== Sus scrofa XP_020954092.1 histone H2A type 1 ==

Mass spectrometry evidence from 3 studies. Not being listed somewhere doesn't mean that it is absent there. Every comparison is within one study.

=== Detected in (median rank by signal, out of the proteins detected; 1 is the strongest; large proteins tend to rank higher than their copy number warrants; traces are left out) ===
- skeletal muscle (thigh) [no. 57 of 1700 (1 study)]
- skeletal muscle (upper arm) [no. 57 of 1600 (1 study)]
- muscle satellite cells [no. 400 of 2700 (1 study)]

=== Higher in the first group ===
- DMD exon 52 deletion vs wild type, 4 months old, in skeletal muscle of domestic pigs: 1.6x (n=4)